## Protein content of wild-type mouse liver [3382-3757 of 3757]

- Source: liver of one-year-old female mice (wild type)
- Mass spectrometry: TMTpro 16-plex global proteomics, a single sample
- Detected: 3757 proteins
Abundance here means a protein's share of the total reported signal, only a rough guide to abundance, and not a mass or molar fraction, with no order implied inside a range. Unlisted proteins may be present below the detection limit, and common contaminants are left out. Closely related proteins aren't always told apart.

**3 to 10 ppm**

| gene | description |
| --- | --- |
| Aamdc | Mth938 domain-containing protein |
| Abca3 | Phospholipid-transporting ATPase ABCA3 |
| Abca7 | ATP-binding cassette sub-family A member 7 |
| Abhd17a | Alpha/beta hydrolase domain-containing protein 17A |
| Abhd5 | 1-acylglycerol-3-phosphate O-acyltransferase ABHD5 |
| Adcy9 | Adenylate cyclase type 9 |
| Adgrl3 | Adhesion G protein-coupled receptor L3 |
| Agap2 | Arf-GAP with GTPase, ANK repeat and PH domain-containing protein 2 |
| Akap7 | A-kinase anchor protein 7 isoform gamma |
| Akt3 | RAC-gamma serine/threonine-protein kinase |
| Als2 | Alsin |
| Anapc1 | Anaphase-promoting complex subunit 1 |
| Anapc13 | Anaphase-promoting complex subunit 13 |
| Anapc4 | Anaphase-promoting complex subunit 4 |
| Ankrd44 | Serine/threonine-protein phosphatase 6 regulatory ankyrin repeat subunit B |
| Anxa8 | Annexin A8 |
| Ap3m2 | AP-3 complex subunit mu-2 |
| Apaf1 | Apoptotic protease-activating factor 1 |
| Apom | Apolipoprotein M |
| Appl2 | DCC-interacting protein 13-beta |
| Arap3 | Arf-GAP with Rho-GAP domain, ANK repeat and PH domain-containing protein 3 |
| Arhgap23 | Rho GTPase-activating protein 23 |
| Arhgap32 | Rho GTPase-activating protein 32 |
| Arhgap35 | Rho GTPase-activating protein 35 |
| Arhgap5 | Rho GTPase-activating protein 5 |
| Arhgef12 | Rho guanine nucleotide exchange factor 12 |
| Arih1 | E3 ubiquitin-protein ligase ARIH1 |
| Armc8 | Armadillo repeat-containing protein 8 |
| Ash2l | Set1/Ash2 histone methyltransferase complex subunit ASH2 |
| Aspscr1 | Tether containing UBX domain for GLUT4 |
| Atg16l1 | Autophagy-related protein 16-1 |
| Atg2b | Autophagy-related protein 2 homolog B |
| Atp11a | Phospholipid-transporting ATPase IH |
| B4galnt1 | Beta-1,4 N-acetylgalactosaminyltransferase 1 |
| B4galt1 | Beta-1,4-galactosyltransferase 1 |
| Babam2 | BRISC and BRCA1-A complex member 2 |
| Bag2 | BAG family molecular chaperone regulator 2 |
| Bckdk | Branched-chain alpha-ketoacid dehydrogenase kinase |
| Bola3 | BolA-like protein 3 |
| C2cd2l | Phospholipid transfer protein C2CD2L |
| Cacna1a | Voltage-dependent P/Q-type calcium channel subunit alpha-1A |
| Cacna1e | Voltage-dependent R-type calcium channel subunit alpha-1E |
| Card19 | Caspase recruitment domain-containing protein 19 |
| Carmil1 | F-actin-uncapping protein LRRC16A |
| Cars2 | Probable cysteine--tRNA ligase, mitochondrial |
| Ccdc12 | Coiled-coil domain-containing protein 12 |
| Ccdc124 | Coiled-coil domain-containing protein 124 |
| Ccdc43 | Coiled-coil domain-containing protein 43 |
| Ccdc91 | Coiled-coil domain-containing protein 91 |
| Cdc16 | Cell division cycle protein 16 homolog |
| Cdh11 | Cadherin-11 |
| Cfap20 | Cilia- and flagella-associated protein 20 |
| Cfd | Complement factor D |
| Chkb | Choline/ethanolamine kinase |
| Chm | Rab proteins geranylgeranyltransferase component A 1 |
| Ciao2a | Cytosolic iron-sulfur assembly component 2A |
| Clca3a1 | Calcium-activated chloride channel regulator 3A-1 |
| Clcn3 | H(+)/Cl(-) exchange transporter 3 |
| Clec16a | Protein CLEC16A |
| Clec3b | Tetranectin |
| Clptm1 | Putative lipid scramblase CLPTM1 |
| Cmc1 | COX assembly mitochondrial protein homolog |
| Cmtr1 | Cap-specific mRNA (nucleoside-2'-O-)-methyltransferase 1 |
| Cog1 | Conserved oligomeric Golgi complex subunit 1 |
| Cog6 | Conserved oligomeric Golgi complex subunit 6 |
| Cog7 | Conserved oligomeric Golgi complex subunit 7 |
| Commd6 | COMM domain-containing protein 6 |
| Cpa2 | Carboxypeptidase A2 |
| Cpeb2 | Cytoplasmic polyadenylation element-binding protein 2 |
| Cpne4 | Copine-4 |
| Csf1r | Macrophage colony-stimulating factor 1 receptor |
| Ctse | Cathepsin E |
| Cuta | Protein CutA |
| Cyp20a1 | Cytochrome P450 20A1 |
| D17h6s53e | Uncharacterized protein C6orf47 homolog |
| Dbr1 | Lariat debranching enzyme |
| Dgkg | Diacylglycerol kinase gamma |
| Dgkz | Diacylglycerol kinase zeta |
| Dmac2l | ATP synthase subunit s, mitochondrial |
| Dock8 | Dedicator of cytokinesis protein 8 |
| Dpp9 | Dipeptidyl peptidase 9 |
| Dr1 | Protein Dr1 |
| Dync2h1 | Cytoplasmic dynein 2 heavy chain 1 |
| Ece1 | Endothelin-converting enzyme 1 |
| Ecm1 | Extracellular matrix protein 1 |
| Efr3a | Protein EFR3 homolog A |
| Eif2d | Eukaryotic translation initiation factor 2D |
| Epn3 | Epsin-3 |
| Eps8 | Epidermal growth factor receptor kinase substrate 8 |
| Erlec1 | Endoplasmic reticulum lectin 1 |
| Evpl | Envoplakin |
| Exoc1 | Exocyst complex component 1 |
| Exoc6 | Exocyst complex component 6 |
| Exosc8 | Exosome complex component RRP43 |
| Fads3 | Fatty acid desaturase 3 |
| Faim | Fas apoptotic inhibitory molecule 1 |
| Fam241a | Uncharacterized protein FAM241A |
| Fars2 | Phenylalanine--tRNA ligase, mitochondrial |
| Fastkd2 | FAST kinase domain-containing protein 2, mitochondrial |
| Fcsk | L-fucose kinase |
| Fhip1b | FHF complex subunit HOOK-interacting protein 1B |
| Fkbp9 | Peptidyl-prolyl cis-trans isomerase FKBP9 |
| Fmo4 | Dimethylaniline monooxygenase [N-oxide-forming] 4 |
| Frg1 | Protein FRG1 |
| Ftsj3 | pre-rRNA 2'-O-ribose RNA methyltransferase FTSJ3 |
| Gab1 | GRB2-associated-binding protein 1 |
| Galnt2 | Polypeptide N-acetylgalactosaminyltransferase 2 |
| Gdpgp1 | GDP-D-glucose phosphorylase 1 |
| Ghdc | GH3 domain-containing protein |
| Gigyf1 | GRB10-interacting GYF protein 1 |
| Git2 | ARF GTPase-activating protein GIT2 |
| Gnl1 | Guanine nucleotide-binding protein-like 1 |
| Golph3l | Golgi phosphoprotein 3-like |
| Gp5 | Platelet glycoprotein V |
| Gpam | Glycerol-3-phosphate acyltransferase 1, mitochondrial |
| Gpc1 | Glypican-1 |
| Gpld1 | Phosphatidylinositol-glycan-specific phospholipase D |
| Gria4 | Glutamate receptor 4 |
| Grsf1 | G-rich sequence factor 1 |
| Hacd1 | Very-long-chain (3R)-3-hydroxyacyl-CoA dehydratase 1 |
| Heatr5b | HEAT repeat-containing protein 5B |
| Hecw2 | E3 ubiquitin-protein ligase HECW2 |
| Hspa13 | Heat shock 70 kDa protein 13 |
| Hspbp1 | Hsp70-binding protein 1 |
| Ifi35 | Interferon-induced 35 kDa protein homolog |
| Igfals | Insulin-like growth factor-binding protein complex acid labile subunit |
| Igfbp7 | Insulin-like growth factor-binding protein 7 |
| Ikbkb | Inhibitor of nuclear factor kappa-B kinase subunit beta |
| Inpp5j | Phosphatidylinositol 4,5-bisphosphate 5-phosphatase A |
| Ints10 | Integrator complex subunit 10 |
| Iqsec2 | IQ motif and SEC7 domain-containing protein 2 |
| Itga2 | Integrin alpha-2 |
| Itih5 | Inter-alpha-trypsin inhibitor heavy chain H5 |
| Itsn2 | Intersectin-2 |
| Kank3 | KN motif and ankyrin repeat domain-containing protein 3 |
| Kdm3b | Lysine-specific demethylase 3B |
| Khnyn | Protein KHNYN |
| Kifbp | KIF-binding protein |
| Larp4b | La-related protein 4B |
| Las1l | Ribosomal biogenesis protein LAS1L |
| Lgals7 | Galectin-7 |
| Lpgat1 | Acyl-CoA:lysophosphatidylglycerol acyltransferase 1 |
| Lrrc1 | Leucine-rich repeat-containing protein 1 |
| Lrrc4b | Leucine-rich repeat-containing protein 4B |
| Lrrc7 | Leucine-rich repeat-containing protein 7 |
| Lrrk2 | Leucine-rich repeat serine/threonine-protein kinase 2 |
| Map3k5 | Mitogen-activated protein kinase kinase kinase 5 |
| Med24 | Mediator of RNA polymerase II transcription subunit 24 |
| Metap1 | Methionine aminopeptidase 1 |
| Micu1 | Calcium uptake protein 1, mitochondrial |
| Mif4gd | MIF4G domain-containing protein |
| Mrpl44 | Large ribosomal subunit protein mL44 |
| Mrps16 | Small ribosomal subunit protein bS16m |
| Mtm1 | Myotubularin |
| Mtmr3 | Phosphatidylinositol-3,5-bisphosphate 3-phosphatase MTMR3 |
| Mtss2 | Protein MTSS 2 |
| Myl6b | Myosin light chain 6B |
| Myo1g | Unconventional myosin-Ig |
| Myo5b | Unconventional myosin-Vb |
| Myzap | Myocardial zonula adherens protein |
| Necap2 | Adaptin ear-binding coat-associated protein 2 |
| Nek9 | Serine/threonine-protein kinase Nek9 |
| Nes | Nestin |
| Nfic | Nuclear factor 1 C-type |
| Nmi | N-myc-interactor |
| Nsmf | NMDA receptor synaptonuclear signaling and neuronal migration factor |
| Nt5dc1 | 5'-nucleotidase domain-containing protein 1 |
| Nup58 | Nucleoporin p58/p45 |
| Nup93 | Nuclear pore complex protein Nup93 |
| Oas1a | 2'-5'-oligoadenylate synthase 1A |
| Ocln | Occludin |
| Orm1 | Alpha-1-acid glycoprotein 1 |
| Osbpl11 | Oxysterol-binding protein-related protein 11 |
| Pafah1b2 | Platelet-activating factor acetylhydrolase IB subunit alpha2 |
| Pak1ip1 | p21-activated protein kinase-interacting protein 1 |
| Pals1 | Protein PALS1 |
| Pam16 | Mitochondrial import inner membrane translocase subunit TIM16 |
| Papss1 | Bifunctional 3'-phosphoadenosine 5'-phosphosulfate synthase 1 |
| Patj | InaD-like protein |
| Pcnt | Pericentrin |
| Pdcl | Phosducin-like protein |
| Pdcl3 | Phosducin-like protein 3 |
| Pdgfrb | Platelet-derived growth factor receptor beta |
| Pdlim4 | PDZ and LIM domain protein 4 |
| Pdzd8 | PDZ domain-containing protein 8 |
| Phf5a | PHD finger-like domain-containing protein 5A |
| Phykpl | 5-phosphohydroxy-L-lysine phospho-lyase |
| Pik3c3 | Phosphatidylinositol 3-kinase catalytic subunit type 3 |
| Pla2g7 | Platelet-activating factor acetylhydrolase |
| Plekha6 | Pleckstrin homology domain-containing family A member 6 |
| Plekhf2 | Pleckstrin homology domain-containing family F member 2 |
| Plod1 | Procollagen-lysine,2-oxoglutarate 5-dioxygenase 1 |
| Pltp | Phospholipid transfer protein |
| Pnpla8 | Calcium-independent phospholipase A2-gamma |
| Polr2a | DNA-directed RNA polymerase II subunit RPB1 |
| Polr2c | DNA-directed RNA polymerase II subunit RPB3 |
| Ppm1l | Protein phosphatase 1L |
| Ppp1r37 | Protein phosphatase 1 regulatory subunit 37 |
| Ppp1r3f | Protein phosphatase 1 regulatory subunit 3F |
| Ppp1r8 | Nuclear inhibitor of protein phosphatase 1 |
| Ppp2r1b | Serine/threonine-protein phosphatase 2A 65 kDa regulatory subunit A beta isoform |
| Ppp2r5b | Serine/threonine-protein phosphatase 2A 56 kDa regulatory subunit beta isoform |
| Prkcz | Protein kinase C zeta type |
| Psd4 | PH and SEC7 domain-containing protein 4 |
| Ptpn12 | Tyrosine-protein phosphatase non-receptor type 12 |
| Ptprf | Receptor-type tyrosine-protein phosphatase F |
| Pycr2 | Pyrroline-5-carboxylate reductase 2 |
| Pyhin1 | Pyrin and HIN domain-containing protein 1 |
| Qrich1 | Transcriptional regulator QRICH1 |
| R3hcc1 | R3H and coiled-coil domain-containing protein 1 |
| Rab11fip2 | Rab11 family-interacting protein 2 |
| Rab24 | Ras-related protein Rab-24 |
| Rab27a | Ras-related protein Rab-27A |
| Ranbp6 | Ran-binding protein 6 |
| Rassf2 | Ras association domain-containing protein 2 |
| Rbbp5 | Retinoblastoma-binding protein 5 |
| Rbks | Ribokinase |
| Rbm15 | RNA-binding protein 15 |
| Rbm27 | RNA-binding protein 27 |
| Rbm4b | RNA-binding protein 4B |
| Rgs10 | Regulator of G-protein signaling 10 |
| Rgs14 | Regulator of G-protein signaling 14 |
| Rnf123 | E3 ubiquitin-protein ligase RNF123 |
| Rnps1 | RNA-binding protein with serine-rich domain 1 |
| RO60 | RNA-binding protein Ro60 |
| Rrp1 | Ribosomal RNA processing protein 1 homolog A |
| Sarm1 | NAD(+) hydrolase SARM1 |
| Sbno1 | Protein strawberry notch homolog 1 |
| Scyl1 | N-terminal kinase-like protein |
| Sdc4 | Syndecan-4 |
| Seh1l | Nucleoporin SEH1 |
| Selenoh | Selenoprotein H |
| Sephs1 | Selenide, water dikinase 1 |
| Serpine2 | Glia-derived nexin |
| Sf3b4 | Splicing factor 3B subunit 4 |
| Sf3b5 | Splicing factor 3B subunit 5 |
| Sigirr | Single Ig IL-1-related receptor |
| Sik3 | Serine/threonine-protein kinase SIK3 |
| Sipa1 | Signal-induced proliferation-associated protein 1 |
| Slc22a13 | Solute carrier family 22 member 13 |
| Slc23a2 | Solute carrier family 23 member 2 |
| Slco1a6 | Solute carrier organic anion transporter family member 1A6 |
| Smg1 | Serine/threonine-protein kinase SMG1 |
| Smyd5 | Protein-lysine N-trimethyltransferase SMYD5 |
| Snrnp40 | U5 small nuclear ribonucleoprotein 40 kDa protein |
| Snx15 | Sorting nexin-15 |
| Snx4 | Sorting nexin-4 |
| Sorl1 | Sortilin-related receptor |
| Spast | Spastin |
| Spg21 | Maspardin |
| Spon1 | Spondin-1 |
| Spryd7 | SPRY domain-containing protein 7 |
| Srgap2 | SLIT-ROBO Rho GTPase-activating protein 2 |
| Srpk2 | SRSF protein kinase 2 |
| Sting1 | Stimulator of interferon genes protein |
| Stk11 | Serine/threonine-protein kinase STK11 |
| Stk25 | Serine/threonine-protein kinase 25 |
| Strip1 | Striatin-interacting protein 1 |
| Strn3 | Striatin-3 |
| Stx6 | Syntaxin-6 |
| Tacc1 | Transforming acidic coiled-coil-containing protein 1 |
| Tacc2 | Transforming acidic coiled-coil-containing protein 2 |
| Tanc1 | Protein TANC1 |
| Tap1 | Antigen peptide transporter 1 |
| Tbc1d1 | TBC1 domain family member 1 |
| Tbc1d13 | TBC1 domain family member 13 |
| Tgtp2 | T-cell-specific guanine nucleotide triphosphate-binding protein 2 |
| Timm22 | Mitochondrial import inner membrane translocase subunit Tim22 |
| Tmem176b | Transmembrane protein 176B |
| Tmem263 | Transmembrane protein 263 |
| Tmem43 | Transmembrane protein 43 |
| Tnpo3 | Transportin-3 |
| Tomm20 | Mitochondrial import receptor subunit TOM20 homolog |
| Tomm34 | Mitochondrial import receptor subunit TOM34 |
| Tp53bp1 | TP53-binding protein 1 |
| Tra2a | Transformer-2 protein homolog alpha |
| Trappc9 | Trafficking protein particle complex subunit 9 |
| Trim3 | Tripartite motif-containing protein 3 |
| Trim33 | E3 ubiquitin-protein ligase TRIM33 |
| Trmt10c | tRNA methyltransferase 10 homolog C |
| Tsc2 | Tuberin |
| Tsr2 | Pre-rRNA-processing protein TSR2 homolog |
| Tubgcp3 | Gamma-tubulin complex component 3 |
| Ube2g1 | Ubiquitin-conjugating enzyme E2 G1 |
| Ube2v2 | Ubiquitin-conjugating enzyme E2 variant 2 |
| Ubl5 | Ubiquitin-like protein 5 |
| Ubr3 | E3 ubiquitin-protein ligase UBR3 |
| Ubxn2b | UBX domain-containing protein 2B |
| Ulk3 | Serine/threonine-protein kinase ULK3 |
| Unc93b1 | Protein unc-93 homolog B1 |
| Vps41 | Vacuolar protein sorting-associated protein 41 homolog |
| Vps52 | Vacuolar protein sorting-associated protein 52 homolog |
| Vsir | V-type immunoglobulin domain-containing suppressor of T-cell activation |
| Washc1 | WASH complex subunit 1 |
| Washc5 | WASH complex subunit 5 |
| Wdr26 | WD repeat-containing protein 26 |
| Wdr91 | WD repeat-containing protein 91 |
| Wnk2 | Serine/threonine-protein kinase WNK2 |
| Xab2 | Pre-mRNA-splicing factor SYF1 |
| Xirp1 | Xin actin-binding repeat-containing protein 1 |
| Zdhhc5 | Palmitoyltransferase ZDHHC5 |
| Zer1 | Protein zer-1 homolog |
| Znf638 | Zinc finger protein 638 |
| Znfx1 | NFX1-type zinc finger-containing protein 1 |

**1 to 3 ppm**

| gene name | protein |
| --- | --- |
| A1bg | Alpha-1B-glycoprotein |
| Angel2 | Protein angel homolog 2 |
| Arpp19 | cAMP-regulated phosphoprotein 19 |
| Atat1 | Alpha-tubulin N-acetyltransferase 1 |
| Atp8b1 | Phospholipid-transporting ATPase IC |
| C1qa | Complement C1q subcomponent subunit A |
| Camkk2 | Calcium/calmodulin-dependent protein kinase kinase 2 |
| Ccdc51 | Mitochondrial potassium channel |
| Ccm2 | Cerebral cavernous malformations protein 2 homolog |
| Cd209b | CD209 antigen-like protein B |
| Cdk18 | Cyclin-dependent kinase 18 |
| Cic | Protein capicua homolog |
| Cilp2 | Cartilage intermediate layer protein 2 |
| Clcn6 | H(+)/Cl(-) exchange transporter 6 |
| Copz2 | Coatomer subunit zeta-2 |
| Cwc27 | Spliceosome-associated protein CWC27 homolog |
| Dip2a | Disco-interacting protein 2 homolog A |
| Dnlz | DNL-type zinc finger protein |
| Dock4 | Dedicator of cytokinesis protein 4 |
| Eif4ebp2 | Eukaryotic translation initiation factor 4E-binding protein 2 |
| Entpd2 | Ectonucleoside triphosphate diphosphohydrolase 2 |
| Eri3 | ERI1 exoribonuclease 3 |
| Erp27 | Endoplasmic reticulum resident protein 27 |
| Fbxo6 | F-box only protein 6 |
| Fntb | Protein farnesyltransferase subunit beta |
| Gas6 | Growth arrest-specific protein 6 |
| Gatad2b | Transcriptional repressor p66-beta |
| Gid8 | Glucose-induced degradation protein 8 homolog |
| Glrx2 | Glutaredoxin-2, mitochondrial |
| Grin2b | Glutamate receptor ionotropic, NMDA 2B |
| Hddc2 | 5'-deoxynucleotidase HDDC2 |
| Hspa14 | Heat shock 70 kDa protein 14 |
| Impa2 | Inositol monophosphatase 2 |
| Jcad | Junctional cadherin 5-associated protein |
| Lamtor5 | Ragulator complex protein LAMTOR5 |
| Lbh | Protein LBH |
| Lemd2 | LEM domain-containing protein 2 |
| Mtmr6 | Phosphatidylinositol-3,5-bisphosphate 3-phosphatase MTMR6 |
| Mzb1 | Marginal zone B- and B1-cell-specific protein |
| Naa10 | N-alpha-acetyltransferase 10 |
| Nek7 | Serine/threonine-protein kinase Nek7 |
| Nos1 | Nitric oxide synthase 1 |
| Nt5c3b | 7-methylguanosine phosphate-specific 5'-nucleotidase |
| Nup188 | Nucleoporin NUP188 |
| Paox | Peroxisomal N(1)-acetyl-spermine/spermidine oxidase |
| Pgs1 | CDP-diacylglycerol--glycerol-3-phosphate 3-phosphatidyltransferase, mitochondrial |
| Plekha7 | Pleckstrin homology domain-containing family A member 7 |
| Plgrkt | Plasminogen receptor (KT) |
| Plxna1 | Plexin-A1 |
| Polr1c | DNA-directed RNA polymerases I and III subunit RPAC1 |
| Polr2b | DNA-directed RNA polymerase II subunit RPB2 |
| Ppie | Peptidyl-prolyl cis-trans isomerase E |
| Q9D7E4 | UPF0449 protein C19orf25 homolog |
| Ralgapa2 | Ral GTPase-activating protein subunit alpha-2 |
| Rbm12 | RNA-binding protein 12 |
| Scg3 | Secretogranin-3 |
| Sec11c | Signal peptidase complex catalytic subunit SEC11C |
| Sgtb | Small glutamine-rich tetratricopeptide repeat-containing protein beta |
| Slc25a24 | Mitochondrial adenyl nucleotide antiporter SLC25A24 |
| Smcr8 | Guanine nucleotide exchange protein SMCR8 |
| Specc1l | Cytospin-A |
| Srgap3 | SLIT-ROBO Rho GTPase-activating protein 3 |
| Sun1 | SUN domain-containing protein 1 |
| Taf5 | Transcription initiation factor TFIID subunit 5 |
| Tph2 | Tryptophan 5-hydroxylase 2 |
| Trappc5 | Trafficking protein particle complex subunit 5 |
| Tubgcp6 | Gamma-tubulin complex component 6 |
| Txnrd3 | Thioredoxin reductase 3 |
| Unc13a | Protein unc-13 homolog A |
| Use1 | Vesicle transport protein USE1 |
| Usp48 | Ubiquitin carboxyl-terminal hydrolase 48 |

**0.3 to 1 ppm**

| gene | name |
| --- | --- |
| Ms4a1 | B-lymphocyte antigen CD20 |